Tensin-4 (TNS4), Homo sapiens

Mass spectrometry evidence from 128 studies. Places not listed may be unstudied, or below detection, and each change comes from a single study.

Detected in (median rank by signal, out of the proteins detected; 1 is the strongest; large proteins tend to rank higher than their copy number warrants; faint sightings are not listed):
* SNU-C5 cells (Homo sapiens with Escherichia coli) — #620 of 9100 (1 study)
* SNU-C5 cells — #580 of 8000 (1 study)
* EGI-1 cells — #740 of 5800 (1 study)
* LS180 cells — #1000 of 11000 (1 study)
* cultured breast cell line — #890 of 6900 (1 study)
* LS174T cells — #830 of 4700 (2 studies, 780 to 880)
* urothelial cells — #1100 of 7500 (1 study)
* NCI-H292 cells — #1100 of 6000 (1 study)
* urothelial cells (Homo sapiens with BK polyomavirus) — #1200 of 7500 (1 study)
* bronchial epithelial cells — #870 of 3600 (2 studies, 480 to 1300)
* RERF-LC-KJ cells — #890 of 3300 (1 study)
* limbal epithelial stem cells — #1000 of 4100 (1 study)
* HBEC3-KT cells — #1100 of 4600 (1 study)
* OKF6/TERT1 cells — #1100 of 4100 (1 study)
* PSN1 cells — #1600 of 8900 (1 study)
* HPDE cells — #880 of 2500 (1 study)
* metastatic pancreatic ductal adenocarcinoma tumor — #1500 of 7000 (1 study)
* N/TERT keratinocytes — #1300 of 4700 (1 study)
* A549-hACE2 cells — #1600 of 6700 (1 study)
* A549-hACE2 cells (Homo sapiens with Severe acute respiratory syndrome coronavirus 2) — #1700 of 6700 (1 study)
* luminal progenitor cells — #1600 of 5800 (1 study)
* bronchial epithelial cells (Homo sapiens with Severe acute respiratory syndrome-related coronavirus) — #1500 of 5400 (1 study)
* SCC13 cells — #1400 of 4400 (1 study)
* Hs 766T cells — #1100 of 2400 (2 studies, 980 to 1200)
* MCF10A cells — #1700 of 5600 (9 studies, middle half 1400 to 2000)
* SW1990 cells — #2000 of 7000 (1 study)
* KM12L4a cells — #1900 of 5600 (1 study)
* keratinocytes — #1600 of 4100 (6 studies, 1100 to 1700)
* HaCaT cells — #2000 of 5800 (5 studies, 860 to 4700)
* SCaBER cells — #2000 of 5400 (1 study)
* bronchial epithelial cells (Homo sapiens with Severe acute respiratory syndrome coronavirus 2) — #2000 of 5400 (1 study)
* CuFi-5 cells — #1700 of 3700 (1 study)
* A549 cells (Homo sapiens with Influenza B virus) — #2000 of 5300 (1 study)
* A549-ACE2 cells (Homo sapiens with Severe acute respiratory syndrome coronavirus 2) — #1900 of 4800 (1 study)
* A549-ACE2 cells — #1800 of 4300 (1 study)
* epidermis of skin equivalent — #1700 of 3700 (1 study)
* HaCaT cells (Homo sapiens with Human alphaherpesvirus 1) — #2200 of 5800 (1 study)
* A549-ACE2 cells (Homo sapiens with Severe acute respiratory syndrome-related coronavirus) — #2000 of 4800 (1 study)
* QH cells — #1700 of 3500 (1 study)
* DLD-1 cells — #2000 of 4600 (5 studies, 1100 to 3800)
* colon organoids — #2200 of 5400 (2 studies, 1700 to 2700)
* KM12SM cells — #2500 of 6700 (1 study)
* KM12 cells — #2400 of 5500 (2 studies, 1200 to 3700)
* BxPC-3 cells — #1600 of 2400 (1 study)
* HPAC cells — #2700 of 6100 (1 study)
* HGEK-16 gingival keratinocytes — #1900 of 3100 (1 study)
* HGEK-16 gingival keratinocytes (Homo sapiens with Aggregatibacter aphrophilus with Aggregatibacter actinomycetemcomitans) — #2000 of 3300 (1 study)
* skin tumor — #2800 of 6500 (1 study)
* HT-29 cells — #2900 of 7100 (6 studies, 1100 to 4200)
* HCT-15 cells — #2600 of 5400 (1 study)
* OE19 cells — #2000 of 3200 (1 study)
* NCI-H1568 cells — #3100 of 7200 (1 study)
* HGEK-16 gingival keratinocytes (Homo sapiens with Aggregatibacter aphrophilus) — #2100 of 3300 (1 study)
* enteroids — #3000 of 6300 (1 study)
* GP2d cells — #3100 of 6700 (1 study)
* SW480 cells — #3400 of 7900 (5 studies, 2700 to 3800)
* HGEK-16 gingival keratinocytes (Homo sapiens with Aggregatibacter actinomycetemcomitans) — #2200 of 3300 (1 study)
* LS1034 cells — #3400 of 7900 (1 study)
* KM12C cells — #3200 of 6800 (1 study)
* intracellular in epithelial cells (Pseudomonas aeruginosa with Homo sapiens) — #2600 of 4200 (1 study)
* AGS cells — #3000 of 5300 (3 studies, 1700 to 3000)
* MDA-MB-231 cells — #3200 of 5900 (3 studies, 1900 to 4200)
* skin organoid epidermis — #3500 of 7100 (1 study)
* cancer cell lines — #3400 of 6600 (1 study)
* head and neck squamous cell carcinoma tumor — #4000 of 9200 (1 study)
* N/TERT-1 keratinocytes — #3500 of 6900 (1 study)
* urothelial tumor cells — #2600 of 3700 (1 study)
* A549 cells — #3700 of 7300 (11 studies, middle half 1800 to 4500)
* jejunal enteroids — #3500 of 6700 (1 study)
* organotypic epidermis — #3800 of 6700 (1 study)
* skin — #3400 of 5200 (1 study)
* SW620 cells — #4000 of 7300 (2 studies, 3900 to 4100)
* SU.86.86 cells — #4300 of 7900 (1 study)
* colon cancer cells — #3900 of 6100 (1 study)
* cervical squamous cell carcinoma cells — #4000 of 6300 (1 study)
* colorectal cancer organoids — #4000 of 6200 (1 study)
* SW1463 cells — #4700 of 8600 (1 study)
* A549 cells (Homo sapiens with Influenza A virus) — #4500 of 7300 (2 studies, 3200 to 5900)
* MDA-MB-468 cells — #5600 of 11000 (1 study)
* Huh7 cells — #5600 of 11000 (1 study)
* HCT116 cells — #4500 of 6700 (5 studies, 2800 to 5300)
* HEK293 cells — #5900 of 11000 (1 study)
* renal proximal tubular epithelial cells — #5000 of 7500 (1 study)
* renal proximal tubular epithelial cells (Homo sapiens with BK polyomavirus) — #5000 of 7500 (1 study)
* colorectal tumor — #6600 of 10000 (1 study)
* SK-MEL-28 cells — #7100 of 11000 (1 study)
* Merkel cell carcinoma xenograft tumor (Homo sapiens with Mus musculus) — #7400 of 11000 (1 study)

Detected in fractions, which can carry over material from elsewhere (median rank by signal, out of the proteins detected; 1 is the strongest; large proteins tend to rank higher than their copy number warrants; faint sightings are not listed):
* keratinocytes, integrin adhesion complexes — #200 of 1500 (1 study)
* N/TERT keratinocytes, cell surface — #770 of 2800 (1 study)

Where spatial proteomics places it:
* plasma membrane — A549 cells

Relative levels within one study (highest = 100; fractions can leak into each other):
* upper aerodigestive tract cancer cell lines 100, prostate cancer cell lines 70, large intestine cancer cell lines 58, pancreas cancer cell lines 54, down to pleura cancer cell lines 14
* HCC1954 cells 100, SK-BR-3 cells 83, HCC1937 cells 45, HCC70 cells 27, down to MCF7 cells 20
* HCC1143 cells 100, HCC1419 cells 52, T47D cells 50, BT-20 cells 42, down to CAL-51 cells 18
* HT-29 cells 100, induced pluripotent stem cells 10, RKO cells 10
* SW1990 cells 100, HPAC cells 66, AsPC-1 cells 16, Panc 10.05 cells 1
* MCF10A cells 100, MDA-MB-231 cells 3, BT-549 cells 3

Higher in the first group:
* human A549 lung adenocarcinoma cells | dexamethasone (1 µM, 48 h) vs untreated | 5.4x (n=4)
* human HaCaT keratinocyte cell line | conditioned medium from UVA-irradiated NHEK vs from non-irradiated NHEK | 1.9x (n=7)
* human HepG2 cells | PRMT6 knockout vs none, both in JMJD5 knockout cells | 1.9x (n=3)
* human Huh7 cells | 10 µM DUBTAC A1 (48 h) vs DMSO | 1.6x (n=3)
* human induced pluripotent stem cells differentiated into keratinocytes in culture | day 17 of differentiation vs day 0 | quantified only in Day 17 (n=5)
* human induced pluripotent stem cells differentiated into keratinocytes in culture | passage 0 vs day 17 of differentiation | 5.1x (n=5)
* early-stage non-small cell lung cancer tumours | squamous cell carcinoma vs adenocarcinoma | 2.4x (n=32)
* human SKOV3-IP1 ovarian cancer cells | 500 nM decitabine vs untreated | quantified only in decitabine (n=3)
* human VL-17A cells (HepG2 derivative overexpressing alcohol dehydrogenase and CYP2E1) | 100 mM ethanol for 48 h vs untreated | 2.3x (n=5)

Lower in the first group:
* human 22Rv1 prostate cancer cells vs human RWPE-1 benign prostate epithelial cells | 22Rv1 prostate cancer cells vs benign RWPE-1 cells, both in MEM | 4.3x (n=3)
* human A431 epidermoid carcinoma cells | gefitinib (24 h) vs untreated, both with control siRNA | 1.4x (n=3)
* human A431 epidermoid carcinoma cells | gefitinib (48 h) vs untreated, both with control siRNA | 1.5x (n=3)
* human A549 cells | PR8 wild-type influenza A virus infection vs mock | 2.5x (n=6)
* human A549 cells | PR8 virus with NS1 F103/M106 infection vs mock | 2.3x (n=6)
* human A549 cells | influenza A virus infection (18 h) vs mock | 1.9x (n=3)
* human A549-ACE2 cells | tubercidin vs DMSO, SARS-CoV infected | 1.6x (n=4)
* human A549-ACE2 cells | tubercidin vs DMSO, SARS-CoV-2 infected | 1.7x (n=4)
* primary normal human bronchial epithelial cells (NHBE) grown in culture | SARS-CoV-2 infection vs mock, both vehicle-treated | 2.3x (n=6)
* human BT-549 breast cancer cells vs human MCF-10A breast epithelial cells | BT-549 triple-negative breast cancer cells vs non-tumorigenic MCF-10A cells | 38x (n=9)
* differentiated epithelial cells of human colon organoids grown in vitro vs stem cells of human colon organoids grown in vitro | differentiated cells vs stem cells | 2.2x (n=3)
* cultured human cells | covalent PIN1 inhibitor CL41 vs DMSO | 2.5x (n=2)
* cultured human cells | covalent PIN1 inhibitor CL71 vs DMSO | 2.1x (n=2)
* cultured human cells | covalent PIN1 inhibitor CL74 vs DMSO | 1.4x (n=2)
* human HT-29 colorectal adenocarcinoma cells | 50 µM mitragynine (24 h) vs DMSO vehicle | 3.1x (n=5)
* human jejunal enteroids derived from adult stem cells | basal-out suspension culture vs Matrigel culture, both in differentiation medium for 6 days | 7.3x (n=4)
* human LNCaP prostate cancer cells vs human RWPE-1 benign prostate epithelial cells | LNCaP prostate cancer cells vs benign RWPE-1 cells, both in MEM | 3.2x (n=3)
* early-stage non-small cell lung cancer tumours | large cell neuroendocrine carcinoma vs adenocarcinoma | 1.4x (n=10)
* human MDA-MB-231 breast cancer cells | actinomycin D (18 h) vs untreated | quantified only in untreated (n=5)
* human MDA-MB-231 breast cancer cells vs human MCF-10A breast epithelial cells | MDA-MB-231 triple-negative breast cancer cells vs non-tumorigenic MCF-10A cells | 33x (n=9)
* human NCI-H1944 lung adenocarcinoma cells | IFN-γ (24 h) vs no IFN-γ, both with negative control siRNA | 1.4x (n=3)
* human NCI-H1944 lung adenocarcinoma cells | IFN-γ (24 h) vs no IFN-γ, both with PTP4A1 siRNA | 1.6x (n=3)
* human PaTu-8902 pancreatic cancer cells | 500 nM brequinar (24 h) vs DMSO | 1.6x (n=3)
* human PaTu-8902 pancreatic cancer cells | 5 uM brequinar (24 h) vs DMSO | 1.7x (n=3)
* human PaTu-8902 pancreatic cancer cells | 500 nM brequinar (7 days) vs DMSO | 1.3x (n=3)
* human PC3 prostate cancer cells vs human RWPE-1 benign prostate epithelial cells | PC3 prostate cancer cells vs benign RWPE-1 cells, both in MEM | 3.5x (n=3)
* human PC3 cells | compound T (48 h) vs DMSO | quantified only in PC3 DMSO (n=3)
* human SW1222 colorectal cancer cells | hypoxia vs normoxia, both at pH 6.4 | 4.6x (n=3)
* human SW1222 colorectal cancer cells | acidic pH 6.4 vs pH 7.4, both in hypoxia | 4.5x (n=3)

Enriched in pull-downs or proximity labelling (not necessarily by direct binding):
* GFP-Trap pull-downs from chromatin-enriched extracts of human HCT116 cells | CSA-mClover pull-down vs untagged parental cell pull-down | 2.5x (n=6)
* anti-HA pull-downs from human HT29 colorectal cancer cells with doxycycline-induced transgene | POU5F1B-HA pull-down vs GFP control | 2.4x (n=3)

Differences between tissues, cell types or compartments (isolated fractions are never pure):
* Homo sapiens | cultured fibroblasts vs cultured keratinocytes | quantified only in keratinocytes (n=5)
* Homo sapiens | HCT116 vs HCT15 cells, both with BSA vehicle | 2.2x lower (n=6)
* Homo sapiens | HT-29 cells vs iPSCs | 9.7x higher (n=3)
* Homo sapiens | ductal organoids vs exocrine tissue | quantified only in Ductal organoids (n=2)

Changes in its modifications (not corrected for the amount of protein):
* S197 phosphorylation (Q8IZW8): human NCI-H358 lung cancer cells | MRTX1257 (24 h) vs DMSO | 1.5x lower (n=4)
* S197 phosphorylation (Q8IZW8): human SW837 colorectal cancer cells | MRTX1257 (24 h) vs DMSO | 1.9x lower (n=4)
* S228 phosphorylation (Q8IZW8): human HaCaT cells | 10% serum (10 min) vs untreated | 6.3x higher (n=4)
* S253 phosphorylation (Q8IZW8): human DLD-1 cells | 10% serum (10 min) vs untreated | 2.3x lower (n=4)
* S253 phosphorylation (Q8IZW8): human HCT116 cells | Salmonella infection (30 min) vs uninfected | 2.2x lower (n=3)
* S253 phosphorylation (Q8IZW8): human HCT116 cells | Salmonella infection for 2 h vs 30 min | 1.8x higher (n=3)
* S306 phosphorylation (Q8IZW8): human DLD-1 cells | 10% serum (10 min) vs untreated | 2.5x lower (n=4)
* S350 phosphorylation (Q8IZW8): human 5637 bladder cancer cells | hypoxia and glucose deprivation vs normoxia and glucose-replete | 2.1x lower (n=3)
* S350 phosphorylation (Q8IZW8): human NCI-H358 lung cancer cells | MRTX1257 (24 h) vs DMSO | 3x lower (n=4)
* S350 phosphorylation (Q8IZW8): human NCI-H358 lung cancer cells | MRTX1257 (72 h) vs DMSO | 1.9x lower (n=4)
* S350 phosphorylation (Q8IZW8): human HCT116 cells | Salmonella infection (30 min) vs uninfected | 2.2x lower (n=3)
* S350 phosphorylation (Q8IZW8): human HCT116 cells | Salmonella infection (2 h) vs uninfected | 1.8x lower (n=3)
* S350 phosphorylation (Q8IZW8): human OVCAR5 ovarian cancer cells | cisplatin for 24 h vs untreated, V5-CT45 cells | 2.2x lower (n=4)
* S350 phosphorylation (Q8IZW8): human SW837 colorectal cancer cells | MRTX1257 (24 h) vs DMSO | 4.6x lower (n=4)
* S350 phosphorylation (Q8IZW8): human SW837 colorectal cancer cells | MRTX1257 (72 h) vs DMSO | 1.8x lower (n=4)
* S386 phosphorylation (Q8IZW8): human DLD-1 cells | 10% serum (10 min) vs untreated | 1.5x lower (n=4)
* S7 phosphorylation (Q8IZW8): human HaCaT cells | 10% serum (10 min) vs untreated | 5.3x lower (n=4)
* T347 phosphorylation (Q8IZW8): human NCI-H358 lung cancer cells | MRTX1257 (24 h) vs DMSO | 2.2x lower (n=4)